Title: Isoleucyl-tRNA synthetase (5576333) in Aedes aegypti

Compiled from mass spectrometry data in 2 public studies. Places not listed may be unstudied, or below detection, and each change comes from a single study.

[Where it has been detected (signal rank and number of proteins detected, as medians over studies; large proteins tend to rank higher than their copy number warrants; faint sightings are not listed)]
testis (Aedes aegypti with Wolbachia pipientis) — no. 450 of 2400 (1 study)
embryo (Aedes aegypti with Wolbachia pipientis) — no. 390 of 1000 (1 study)
Aag-2 cells — no. 840 of 1400 (1 study)
Aag-2 cells (Aedes aegypti with Chikungunya virus) — no. 880 of 1300 (1 study)